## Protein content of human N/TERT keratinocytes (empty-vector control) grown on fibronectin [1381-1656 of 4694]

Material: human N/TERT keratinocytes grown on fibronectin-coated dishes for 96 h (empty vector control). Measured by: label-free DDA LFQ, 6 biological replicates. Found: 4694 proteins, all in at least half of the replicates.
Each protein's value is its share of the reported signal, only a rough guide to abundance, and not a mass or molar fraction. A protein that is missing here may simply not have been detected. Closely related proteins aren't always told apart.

| Rank | Gene name | Protein | Amount (ppm) | Found in |
| --- | --- | --- | --- | --- |
| 1381 | PDCD4 | Programmed cell death protein 4 | 100 | 6/6 |
| 1382 | BICD2 | Protein bicaudal D homolog 2 | 100 | 6/6 |
| 1383 | SLC25A1 | Tricarboxylate transport protein, mitochondrial | 100 | 6/6 |
| 1384 | MSH6 | DNA mismatch repair protein Msh6 | 100 | 6/6 |
| 1385 | BAX | Apoptosis regulator BAX | 100 | 6/6 |
| 1386 | PHPT1 | 14 kDa phosphohistidine phosphatase | 100 | 6/6 |
| 1387 | TRMT10C | tRNA methyltransferase 10 homolog C | 100 | 6/6 |
| 1388 | LSM2 | U6 snRNA-associated Sm-like protein LSm2 | 100 | 6/6 |
| 1389 | MEMO1 | Protein MEMO1 | 100 | 6/6 |
| 1390 | GIPC1 | PDZ domain-containing protein GIPC1 | 100 | 6/6 |
| 1391 | PMM2 | Phosphomannomutase 2 | 100 | 6/6 |
| 1392 | PLCG1 | 1-phosphatidylinositol 4,5-bisphosphate phosphodiesterase gamma-1 | 100 | 6/6 |
| 1393 | MGST1 | Microsomal glutathione S-transferase 1 | 100 | 6/6 |
| 1394 | PON2 | Serum paraoxonase/arylesterase 2 | 100 | 6/6 |
| 1395 | GIGYF2 | GRB10-interacting GYF protein 2 | 100 | 6/6 |
| 1396 | PPP1R7 | Protein phosphatase 1 regulatory subunit 7 | 100 | 6/6 |
| 1397 | DHRS7 | Dehydrogenase/reductase SDR family member 7 | 100 | 6/6 |
| 1398 | RPS4Y1 | Small ribosomal subunit protein eS4, Y isoform 1 | 100 | 6/6 |
| 1399 | IDH3B | Isocitrate dehydrogenase [NAD] subunit beta, mitochondrial | 100 | 6/6 |
| 1400 | PES1 | Pescadillo homolog | 100 | 6/6 |
| 1401 | NOL6 | Nucleolar protein 6 | 99 | 6/6 |
| 1402 | SLC2A1 | Solute carrier family 2, facilitated glucose transporter member 1 | 99 | 6/6 |
| 1403 | THOP1 | Thimet oligopeptidase | 99 | 6/6 |
| 1404 | SPCS3 | Signal peptidase complex subunit 3 | 99 | 6/6 |
| 1405 | MAGOHB | Protein mago nashi homolog 2 | 99 | 4/6 |
| 1406 | OPA1 | Dynamin-like GTPase OPA1, mitochondrial | 99 | 6/6 |
| 1407 | PSIP1 | PC4 and SFRS1-interacting protein | 99 | 6/6 |
| 1408 | UFL1 | E3 UFM1-protein ligase 1 | 99 | 6/6 |
| 1409 | SDF2L1 | Stromal cell-derived factor 2-like protein 1 | 99 | 6/6 |
| 1410 | GRB2 | Growth factor receptor-bound protein 2 | 99 | 6/6 |
| 1411 | HNRNPH2 | Heterogeneous nuclear ribonucleoprotein H2 | 98 | 6/6 |
| 1412 | AP2A2 | AP-2 complex subunit alpha-2 | 98 | 6/6 |
| 1413 | BTF3L4 | Transcription factor BTF3 homolog 4 | 98 | 6/6 |
| 1414 | PICALM | Phosphatidylinositol-binding clathrin assembly protein | 98 | 6/6 |
| 1415 | ITPR3 | Inositol 1,4,5-trisphosphate-gated calcium channel ITPR3 | 98 | 6/6 |
| 1416 | SPCS2 | Signal peptidase complex subunit 2 | 98 | 6/6 |
| 1417 | TBRG4 | FAST kinase domain-containing protein 4 | 98 | 6/6 |
| 1418 | UQCRH/UQCRHL | Cytochrome b-c1 complex subunit 6, mitochondrial | 98 | 6/6 |
| 1419 | SRPRB | Signal recognition particle receptor subunit beta | 98 | 6/6 |
| 1420 | ERAP1 | Endoplasmic reticulum aminopeptidase 1 | 98 | 6/6 |
| 1421 | SPATS2L | SPATS2-like protein | 97 | 6/6 |
| 1422 | PRPF6 | Pre-mRNA-processing factor 6 | 97 | 6/6 |
| 1423 | SNRPA | U1 small nuclear ribonucleoprotein A | 97 | 6/6 |
| 1424 | HMGB3 | High mobility group protein B3 | 97 | 6/6 |
| 1425 | FTH1 | Ferritin heavy chain | 97 | 6/6 |
| 1426 | RPA2 | Replication protein A 32 kDa subunit | 97 | 6/6 |
| 1427 | PUM3 | Pumilio homolog 3 | 97 | 6/6 |
| 1428 | PPID | Peptidyl-prolyl cis-trans isomerase D | 97 | 6/6 |
| 1429 | ACSL4 | Long-chain-fatty-acid--CoA ligase 4 | 97 | 6/6 |
| 1430 | WDR18 | WD repeat-containing protein 18 | 97 | 6/6 |
| 1431 | PLCB3 | 1-phosphatidylinositol 4,5-bisphosphate phosphodiesterase beta-3 | 96 | 6/6 |
| 1432 | PALM2AKAP2 | PALM2-AKAP2 fusion protein | 96 | 6/6 |
| 1433 | LRPAP1 | Alpha-2-macroglobulin receptor-associated protein | 96 | 6/6 |
| 1434 | MESD | LRP chaperone MESD | 96 | 6/6 |
| 1435 | SAMM50 | Sorting and assembly machinery component 50 homolog | 96 | 6/6 |
| 1436 | DECR1 | 2,4-dienoyl-CoA reductase [(3E)-enoyl-CoA-producing], mitochondrial | 96 | 6/6 |
| 1437 | NT5DC1 | 5'-nucleotidase domain-containing protein 1 | 96 | 6/6 |
| 1438 | TM9SF4 | Transmembrane 9 superfamily member 4 | 96 | 6/6 |
| 1439 | IL1A | Interleukin-1 alpha | 96 | 6/6 |
| 1440 | TIMM44 | Mitochondrial import inner membrane translocase subunit TIM44 | 95 | 6/6 |
| 1441 | SNX5 | Sorting nexin-5 | 95 | 6/6 |
| 1442 | DCTPP1 | dCTP pyrophosphatase 1 | 95 | 6/6 |
| 1443 | COX6B1 | Cytochrome c oxidase subunit 6B1 | 95 | 6/6 |
| 1444 | XPO7 | Exportin-7 | 95 | 6/6 |
| 1445 | EEF1E1 | Eukaryotic translation elongation factor 1 epsilon-1 | 95 | 6/6 |
| 1446 | EIF1AX | Eukaryotic translation initiation factor 1A, X-chromosomal | 94 | 6/6 |
| 1447 | PNPO | Pyridoxine-5'-phosphate oxidase | 94 | 6/6 |
| 1448 | TCERG1 | Transcription elongation regulator 1 | 94 | 6/6 |
| 1449 | HLA-A | HLA class I histocompatibility antigen, A alpha chain | 94 | 6/6 |
| 1450 | NXN | Nucleoredoxin | 94 | 6/6 |
| 1451 | HIBADH | 3-hydroxyisobutyrate dehydrogenase, mitochondrial | 94 | 6/6 |
| 1452 | DHCR7 | 7-dehydrocholesterol reductase | 94 | 6/6 |
| 1453 | KYAT3 | Kynurenine--oxoglutarate transaminase 3 | 94 | 6/6 |
| 1454 | DNMT1 | DNA (cytosine-5)-methyltransferase 1 | 94 | 6/6 |
| 1455 | H3-3A | Histone H3.3 | 94 | 6/6 |
| 1456 | CPSF6 | Cleavage and polyadenylation specificity factor subunit 6 | 93 | 6/6 |
| 1457 | NPM3 | Nucleoplasmin-3 | 93 | 6/6 |
| 1458 | GATD3 | Glutamine amidotransferase-like class 1 domain-containing protein 3, mitochondrial | 93 | 6/6 |
| 1459 | TXLNA | Alpha-taxilin | 93 | 6/6 |
| 1460 | MED23 | Mediator of RNA polymerase II transcription subunit 23 | 93 | 6/6 |
| 1461 | RBM4 | RNA-binding protein 4 | 93 | 6/6 |
| 1462 | CUL4A | Cullin-4A | 93 | 6/6 |
| 1463 | CARHSP1 | Calcium-regulated heat-stable protein 1 | 93 | 6/6 |
| 1464 | SSR1 | Translocon-associated protein subunit alpha | 93 | 6/6 |
| 1465 | BAG6 | Large proline-rich protein BAG6 | 93 | 6/6 |
| 1466 | PML | Protein PML | 93 | 6/6 |
| 1467 | LCP1 | Plastin-2 | 92 | 3/6 |
| 1468 | CD9 | CD9 antigen | 92 | 6/6 |
| 1469 | KIFBP | KIF-binding protein | 92 | 6/6 |
| 1470 | ATP5MG | ATP synthase F(0) complex subunit g, mitochondrial | 92 | 6/6 |
| 1471 | LGALS3BP | Galectin-3-binding protein | 92 | 3/6 |
| 1472 | SLC25A11 | Mitochondrial 2-oxoglutarate/malate carrier protein | 92 | 6/6 |
| 1473 | CNPY2 | Protein canopy homolog 2 | 92 | 6/6 |
| 1474 | RCN2 | Reticulocalbin-2 | 92 | 6/6 |
| 1475 | FKBP2 | Peptidyl-prolyl cis-trans isomerase FKBP2 | 92 | 6/6 |
| 1476 | USP15 | Ubiquitin carboxyl-terminal hydrolase 15 | 92 | 6/6 |
| 1477 | ACAD9 | Complex I assembly factor ACAD9, mitochondrial | 92 | 6/6 |
| 1478 | GORASP2 | Golgi reassembly-stacking protein 2 | 92 | 6/6 |
| 1479 | OGT | UDP-N-acetylglucosamine--peptide N-acetylglucosaminyltransferase 110 kDa subunit | 91 | 6/6 |
| 1480 | PDIA5 | Protein disulfide-isomerase A5 | 91 | 6/6 |
| 1481 | RPL37 | Large ribosomal subunit protein eL37 | 91 | 3/6 |
| 1482 | TAGLN | Transgelin | 91 | 3/6 |
| 1483 | GCLM | Glutamate--cysteine ligase regulatory subunit | 91 | 6/6 |
| 1484 | SLC16A1 | Monocarboxylate transporter 1 | 90 | 6/6 |
| 1485 | ARFGAP1 | ADP-ribosylation factor GTPase-activating protein 1 | 90 | 6/6 |
| 1486 | MAOA | Amine oxidase [flavin-containing] A | 90 | 6/6 |
| 1487 | NUP153 | Nuclear pore complex protein Nup153 | 90 | 6/6 |
| 1488 | CDA | Cytidine deaminase | 90 | 6/6 |
| 1489 | TBCB | Tubulin-folding cofactor B | 90 | 6/6 |
| 1490 | PPAT | Amidophosphoribosyltransferase | 90 | 6/6 |
| 1491 | CSTF1 | Cleavage stimulation factor subunit 1 | 90 | 6/6 |
| 1492 | ITGB6 | Integrin beta-6 | 90 | 6/6 |
| 1493 | HGS | Hepatocyte growth factor-regulated tyrosine kinase substrate | 90 | 6/6 |
| 1494 | AP3M1 | AP-3 complex subunit mu-1 | 90 | 6/6 |
| 1495 | MCFD2 | Multiple coagulation factor deficiency protein 2 | 90 | 6/6 |
| 1496 | YKT6 | Synaptobrevin homolog YKT6 | 89 | 6/6 |
| 1497 | WDR3 | WD repeat-containing protein 3 | 89 | 6/6 |
| 1498 | TXNDC12 | Thioredoxin domain-containing protein 12 | 89 | 6/6 |
| 1499 | CTBP1 | C-terminal-binding protein 1 | 89 | 6/6 |
| 1500 | EXOSC10 | Exosome complex component 10 | 89 | 6/6 |
| 1501 | GLB1 | Beta-galactosidase | 89 | 6/6 |
| 1502 | SPAG9 | C-Jun-amino-terminal kinase-interacting protein 4 | 89 | 6/6 |
| 1503 | SNRPB2 | U2 small nuclear ribonucleoprotein B'' | 89 | 6/6 |
| 1504 | PRKAA1 | 5'-AMP-activated protein kinase catalytic subunit alpha-1 | 89 | 6/6 |
| 1505 | UQCRB | Cytochrome b-c1 complex subunit 7 | 89 | 6/6 |
| 1506 | SF3A2 | Splicing factor 3A subunit 2 | 89 | 6/6 |
| 1507 | EDC4 | Enhancer of mRNA-decapping protein 4 | 88 | 6/6 |
| 1508 | AP1M1 | AP-1 complex subunit mu-1 | 88 | 6/6 |
| 1509 | CTBP2 | C-terminal-binding protein 2 | 88 | 6/6 |
| 1510 | MRPL3 | Large ribosomal subunit protein uL3m | 88 | 6/6 |
| 1511 | PTGR1 | Prostaglandin reductase 1 | 88 | 6/6 |
| 1512 | GNG12 | Guanine nucleotide-binding protein G(I)/G(S)/G(O) subunit gamma-12 | 88 | 6/6 |
| 1513 | HM13 | Signal peptide peptidase | 88 | 6/6 |
| 1514 | TOP2A | DNA topoisomerase 2-alpha | 87 | 6/6 |
| 1515 | PSMF1 | Proteasome inhibitor PI31 subunit | 87 | 6/6 |
| 1516 | LAMTOR3 | Ragulator complex protein LAMTOR3 | 87 | 6/6 |
| 1517 | SCD | Stearoyl-CoA desaturase | 87 | 6/6 |
| 1518 | SEPHS1 | Selenide, water dikinase 1 | 87 | 6/6 |
| 1519 | SDCBP | Syntenin-1 | 87 | 6/6 |
| 1520 | DDX27 | Probable ATP-dependent RNA helicase DDX27 | 87 | 6/6 |
| 1521 | CARM1 | Histone-arginine methyltransferase CARM1 | 86 | 6/6 |
| 1522 | SWAP70 | Switch-associated protein 70 | 86 | 6/6 |
| 1523 | TIMM50 | Mitochondrial import inner membrane translocase subunit TIM50 | 86 | 6/6 |
| 1524 | OSTF1 | Osteoclast-stimulating factor 1 | 86 | 6/6 |
| 1525 | PRPS2 | Ribose-phosphate pyrophosphokinase 2 | 86 | 6/6 |
| 1526 | B2M | Beta-2-microglobulin | 86 | 6/6 |
| 1527 | GBE1 | 1,4-alpha-glucan-branching enzyme | 86 | 6/6 |
| 1528 | PPP6R3 | Serine/threonine-protein phosphatase 6 regulatory subunit 3 | 86 | 6/6 |
| 1529 | UBE2D3 | Ubiquitin-conjugating enzyme E2 D3 | 86 | 3/6 |
| 1530 | PLEK2 | Pleckstrin-2 | 86 | 6/6 |
| 1531 | CTNNBL1 | Beta-catenin-like protein 1 | 86 | 6/6 |
| 1532 | H3-7 | Histone H3-7 | 86 | 4/6 |
| 1533 | UBE2Z | Ubiquitin-conjugating enzyme E2 Z | 86 | 6/6 |
| 1534 | PRPF40A | Pre-mRNA-processing factor 40 homolog A | 85 | 6/6 |
| 1535 | GM2A | Ganglioside GM2 activator | 85 | 6/6 |
| 1536 | LUC7L3 | Luc7-like protein 3 | 85 | 6/6 |
| 1537 | AKR7A2 | Aflatoxin B1 aldehyde reductase member 2 | 85 | 6/6 |
| 1538 | MKI67 | Proliferation marker protein Ki-67 | 85 | 5/6 |
| 1539 | RRM2 | Ribonucleoside-diphosphate reductase subunit M2 | 85 | 6/6 |
| 1540 | ZNF207 | BUB3-interacting and GLEBS motif-containing protein ZNF207 | 85 | 6/6 |
| 1541 | SQSTM1 | Sequestosome-1 | 85 | 6/6 |
| 1542 | TMX1 | Thioredoxin-related transmembrane protein 1 | 85 | 6/6 |
| 1543 | PPP4R1 | Serine/threonine-protein phosphatase 4 regulatory subunit 1 | 85 | 6/6 |
| 1544 | GAPVD1 | GTPase-activating protein and VPS9 domain-containing protein 1 | 85 | 6/6 |
| 1545 | ARL1 | ADP-ribosylation factor-like protein 1 | 85 | 6/6 |
| 1546 | AGL | Glycogen debranching enzyme | 85 | 6/6 |
| 1547 | ACP1 | Low molecular weight phosphotyrosine protein phosphatase | 84 | 6/6 |
| 1548 | FAM114A1 | Protein NOXP20 | 84 | 6/6 |
| 1549 | DDX42 | ATP-dependent RNA helicase DDX42 | 84 | 6/6 |
| 1550 | TAX1BP3 | Tax1-binding protein 3 | 84 | 6/6 |
| 1551 | PTBP3 | Polypyrimidine tract-binding protein 3 | 84 | 6/6 |
| 1552 | LNPEP | Leucyl-cystinyl aminopeptidase | 84 | 6/6 |
| 1553 | CLTA | Clathrin light chain A | 84 | 6/6 |
| 1554 | STUB1 | E3 ubiquitin-protein ligase CHIP | 84 | 6/6 |
| 1555 | FTSJ3 | pre-rRNA 2'-O-ribose RNA methyltransferase FTSJ3 | 84 | 6/6 |
| 1556 | ME2 | NAD-dependent malic enzyme, mitochondrial | 84 | 6/6 |
| 1557 | ATXN2L | Ataxin-2-like protein | 84 | 6/6 |
| 1558 | PBDC1 | Protein PBDC1 | 84 | 6/6 |
| 1559 | ACADM | Medium-chain specific acyl-CoA dehydrogenase, mitochondrial | 84 | 6/6 |
| 1560 | MYO18A | Unconventional myosin-XVIIIa | 83 | 6/6 |
| 1561 | PRKAR2A | cAMP-dependent protein kinase type II-alpha regulatory subunit | 83 | 6/6 |
| 1562 | TIMM13 | Mitochondrial import inner membrane translocase subunit Tim13 | 83 | 6/6 |
| 1563 | QDPR | Dihydropteridine reductase | 83 | 6/6 |
| 1564 | RNPS1 | RNA-binding protein with serine-rich domain 1 | 83 | 6/6 |
| 1565 | PWP1 | Periodic tryptophan protein 1 homolog | 83 | 6/6 |
| 1566 | EDF1 | Endothelial differentiation-related factor 1 | 82 | 6/6 |
| 1567 | ENSA | Alpha-endosulfine | 82 | 6/6 |
| 1568 | ABHD10 | Palmitoyl-protein thioesterase ABHD10, mitochondrial | 82 | 6/6 |
| 1569 | ITGAV | Integrin alpha-V | 82 | 6/6 |
| 1570 | AFG3L2 | Mitochondrial inner membrane m-AAA protease component AFG3L2 | 81 | 6/6 |
| 1571 | NUP160 | Nuclear pore complex protein Nup160 | 81 | 6/6 |
| 1572 | NPC1 | NPC intracellular cholesterol transporter 1 | 81 | 6/6 |
| 1573 | DOCK7 | Dedicator of cytokinesis protein 7 | 81 | 6/6 |
| 1574 | NAGK | N-acetyl-D-glucosamine kinase | 81 | 6/6 |
| 1575 | ILVBL | 2-hydroxyacyl-CoA lyase 2 | 81 | 6/6 |
| 1576 | EFL1 | Elongation factor-like GTPase 1 | 81 | 6/6 |
| 1577 | DFFA | DNA fragmentation factor subunit alpha | 81 | 6/6 |
| 1578 | IFIT1 | Antiviral innate immune response effector IFIT1 | 81 | 3/6 |
| 1579 | POLR2E | DNA-directed RNA polymerases I, II, and III subunit RPABC1 | 81 | 6/6 |
| 1580 | AK3 | GTP:AMP phosphotransferase AK3, mitochondrial | 81 | 6/6 |
| 1581 | SNX12 | Sorting nexin-12 | 80 | 6/6 |
| 1582 | SCRIB | Protein scribble homolog | 80 | 6/6 |
| 1583 | HSBP1 | Heat shock factor-binding protein 1 | 80 | 6/6 |
| 1584 | YTHDF2 | YTH domain-containing family protein 2 | 80 | 6/6 |
| 1585 | OGA | Protein O-GlcNAcase | 80 | 6/6 |
| 1586 | SH3KBP1 | SH3 domain-containing kinase-binding protein 1 | 79 | 6/6 |
| 1587 | SON | Protein SON | 79 | 6/6 |
| 1588 | GSPT2 | Eukaryotic peptide chain release factor GTP-binding subunit ERF3B | 79 | 5/6 |
| 1589 | ESRP1 | Epithelial splicing regulatory protein 1 | 79 | 6/6 |
| 1590 | DNAJC13 | DnaJ homolog subfamily C member 13 | 79 | 6/6 |
| 1591 | SLC38A2 | Sodium-coupled neutral amino acid symporter 2 | 79 | 6/6 |
| 1592 | HSDL2 | Hydroxysteroid dehydrogenase-like protein 2 | 79 | 6/6 |
| 1593 | PMPCB | Mitochondrial-processing peptidase subunit beta | 79 | 6/6 |
| 1594 | MRPL37 | Large ribosomal subunit protein mL37 | 79 | 6/6 |
| 1595 | MBNL1 | Muscleblind-like protein 1 | 78 | 6/6 |
| 1596 | HERC4 | Probable E3 ubiquitin-protein ligase HERC4 | 78 | 6/6 |
| 1597 | MLEC | Malectin | 78 | 6/6 |
| 1598 | ARL6IP5 | PRA1 family protein 3 | 78 | 6/6 |
| 1599 | MRI1 | Methylthioribose-1-phosphate isomerase | 78 | 6/6 |
| 1600 | TUBB2B | Tubulin beta-2B chain | 78 | 6/6 |
| 1601 | PPP2R5D | Serine/threonine-protein phosphatase 2A 56 kDa regulatory subunit delta isoform | 78 | 6/6 |
| 1602 | ACBD3 | Golgi resident protein GCP60 | 78 | 6/6 |
| 1603 | HYPK | Huntingtin-interacting protein K | 78 | 6/6 |
| 1604 | NUP62 | Nuclear pore glycoprotein p62 | 78 | 6/6 |
| 1605 | GPX4 | Phospholipid hydroperoxide glutathione peroxidase GPX4 | 78 | 6/6 |
| 1606 | NDUFAB1 | Acyl carrier protein, mitochondrial | 78 | 6/6 |
| 1607 | ATP13A1 | Endoplasmic reticulum transmembrane helix translocase | 78 | 6/6 |
| 1608 | CSTF3 | Cleavage stimulation factor subunit 3 | 78 | 6/6 |
| 1609 | PGAM5 | Serine/threonine-protein phosphatase PGAM5, mitochondrial | 77 | 6/6 |
| 1610 | PRPF4 | U4/U6 small nuclear ribonucleoprotein Prp4 | 77 | 6/6 |
| 1611 | TTC1 | Tetratricopeptide repeat protein 1 | 77 | 6/6 |
| 1612 | DNAJC10 | DnaJ homolog subfamily C member 10 | 77 | 6/6 |
| 1613 | SDHB | Succinate dehydrogenase [ubiquinone] iron-sulfur subunit, mitochondrial | 77 | 6/6 |
| 1614 | GRWD1 | Glutamate-rich WD repeat-containing protein 1 | 77 | 6/6 |
| 1615 | DAP3 | Small ribosomal subunit protein mS29 | 77 | 6/6 |
| 1616 | GYS1 | Glycogen [starch] synthase, muscle | 77 | 6/6 |
| 1617 | YAP1 | Transcriptional coactivator YAP1 | 77 | 6/6 |
| 1618 | SART3 | Spliceosome associated factor 3, U4/U6 recycling protein | 77 | 6/6 |
| 1619 | MTOR | Serine/threonine-protein kinase mTOR | 77 | 6/6 |
| 1620 | HBS1L | HBS1-like protein | 77 | 6/6 |
| 1621 | TNPO3 | Transportin-3 | 76 | 6/6 |
| 1622 | ARHGDIB | Rho GDP-dissociation inhibitor 2 | 76 | 4/6 |
| 1623 | MAP7D1 | MAP7 domain-containing protein 1 | 76 | 6/6 |
| 1624 | PRKAR1A | cAMP-dependent protein kinase type I-alpha regulatory subunit | 76 | 6/6 |
| 1625 | CSK | Tyrosine-protein kinase CSK | 76 | 6/6 |
| 1626 | TP53I3 | Quinone oxidoreductase PIG3 | 76 | 6/6 |
| 1627 | MAP1B | Microtubule-associated protein 1B | 76 | 6/6 |
| 1628 | BAIAP2L1 | BAR/IMD domain-containing adapter protein 2-like 1 | 76 | 6/6 |
| 1629 | PTCD3 | Small ribosomal subunit protein mS39 | 76 | 6/6 |
| 1630 | MAP2K2 | Dual specificity mitogen-activated protein kinase kinase 2 | 76 | 6/6 |
| 1631 | PRRC1 | Protein PRRC1 | 76 | 6/6 |
| 1632 | TRIP13 | Pachytene checkpoint protein 2 homolog | 76 | 6/6 |
| 1633 | TBCD | Tubulin-specific chaperone D | 76 | 6/6 |
| 1634 | RIC8A | Chaperone Ric-8A | 76 | 6/6 |
| 1635 | SNX6 | Sorting nexin-6 | 76 | 6/6 |
| 1636 | SRSF11 | Serine/arginine-rich splicing factor 11 | 75 | 6/6 |
| 1637 | AIP | AH receptor-interacting protein | 75 | 6/6 |
| 1638 | USP39 | Ubiquitin carboxyl-terminal hydrolase 39 | 75 | 6/6 |
| 1639 | LRBA | Lipopolysaccharide-responsive and beige-like anchor protein | 75 | 6/6 |
| 1640 | NCEH1 | Neutral cholesterol ester hydrolase 1 | 75 | 6/6 |
| 1641 | SQLE | Squalene monooxygenase | 75 | 6/6 |
| 1642 | DCTD | Deoxycytidylate deaminase | 75 | 6/6 |
| 1643 | PPP1R14B | Protein phosphatase 1 regulatory subunit 14B | 75 | 6/6 |
| 1644 | TMEM214 | Transmembrane protein 214 | 75 | 6/6 |
| 1645 | LAMTOR5 | Ragulator complex protein LAMTOR5 | 75 | 6/6 |
| 1646 | TM9SF2 | Transmembrane 9 superfamily member 2 | 75 | 6/6 |
| 1647 | VTA1 | Vacuolar protein sorting-associated protein VTA1 homolog | 75 | 6/6 |
| 1648 | ITCH | E3 ubiquitin-protein ligase Itchy homolog | 75 | 6/6 |
| 1649 | CEBPZ | CCAAT/enhancer-binding protein zeta | 75 | 6/6 |
| 1650 | TYMP | Thymidine phosphorylase | 75 | 3/6 |
| 1651 | ADNP | Activity-dependent neuroprotector homeobox protein | 74 | 6/6 |
| 1652 | SRPK1 | SRSF protein kinase 1 | 74 | 6/6 |
| 1653 | TCEA1 | Transcription elongation factor A protein 1 | 74 | 6/6 |
| 1654 | NLRP2 | NACHT, LRR and PYD domains-containing protein 2 | 74 | 6/6 |
| 1655 | TMX3 | Protein disulfide-isomerase TMX3 | 74 | 6/6 |
| 1656 | VAMP8 | Vesicle-associated membrane protein 8 | 74 | 6/6 |